Compounds identified in culture extracts of a soil Pseudomonas plecoglossicida isolate

A Pseudomonas plecoglossicida strain isolated from Wisconsin soil was grown in a small liquid culture. The culture was extracted by solid-phase extraction with methanol and analysed by LC-MS/MS. Compounds were named by matching fragmentation spectra to reference libraries, so only a small fraction of the metabolites present can be named this way.

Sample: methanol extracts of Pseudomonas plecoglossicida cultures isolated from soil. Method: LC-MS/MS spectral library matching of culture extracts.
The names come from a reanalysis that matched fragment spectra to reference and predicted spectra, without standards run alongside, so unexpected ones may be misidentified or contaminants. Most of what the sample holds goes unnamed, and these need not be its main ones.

Cyclo(Trp-Pro)
cyclo(Tyr-Pro)
Indole-3-acetaldehyde
Lumichrome
Phe-C8:0
Trp-C8:0

Cyclic dipeptides (diketopiperazines) such as cyclo(Trp-Pro) and cyclo(Tyr-Pro) are common bacterial products, but they can also form when peptide-rich media are heated. Indole-3-acetaldehyde is an intermediate of bacterial tryptophan metabolism, and lumichrome is a breakdown product of riboflavin. The octanoyl-phenylalanine and octanoyl-tryptophan matches belong to the N-acyl amino acids that many bacteria make.